IOC3 ISWI one complex protein 3, Saccharomyces cerevisiae

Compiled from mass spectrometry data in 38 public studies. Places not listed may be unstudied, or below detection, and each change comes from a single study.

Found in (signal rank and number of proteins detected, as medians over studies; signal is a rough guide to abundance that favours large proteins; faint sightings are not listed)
- cultured cells — no. 2300 of 3900 (32 studies, middle half 1800 to 2600)

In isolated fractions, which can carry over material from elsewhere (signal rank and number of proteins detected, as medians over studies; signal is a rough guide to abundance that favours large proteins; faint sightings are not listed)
- cultured cells, chromatin — no. 170 of 4300 (2 studies, 85 to 250)
- cultured cells, nucleus — no. 410 of 3400 (2 studies, 290 to 520)

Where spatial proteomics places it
- nucleus — yeast cells

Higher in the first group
- wild-type Saccharomyces cerevisiae cells grown in SCD medium; tunicamycin (4 h) vs untreated: 2.6-fold (n=4)

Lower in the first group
- Saccharomyces cerevisiae chemostat cultures at dilution rate 0.2 per hour; nitrogen limitation (C/N 30) vs carbon limitation: 1.3-fold (n=2)
- Saccharomyces cerevisiae chemostat cultures at dilution rate 0.2 per hour; nitrogen limitation (C/N 50) vs carbon limitation: 1.4-fold (n=2)
- chromatin fraction of alpha-factor G1-arrested Saccharomyces cerevisiae cells; Zeocin vs untreated, in wild-type cells: 3.1-fold (n=3)

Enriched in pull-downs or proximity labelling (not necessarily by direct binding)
- affinity purifications of Sgo1-6His-3Flag from Saccharomyces cerevisiae cells arrested in benomyl vs affinity purifications from Saccharomyces cerevisiae cells arrested in benomyl; Sgo1-6His-3Flag pull-down vs untagged control: quantified only in wild-type Sgo1 (n=3)
- anti-FLAG pull-downs of Sgo1-6His-3FLAG from benomyl-arrested Saccharomyces cerevisiae cells vs anti-FLAG pull-downs of untagged Sgo1 from benomyl-arrested Saccharomyces cerevisiae cells; Sgo1-FLAG pull-down vs untagged control: 2.1-fold (n=5)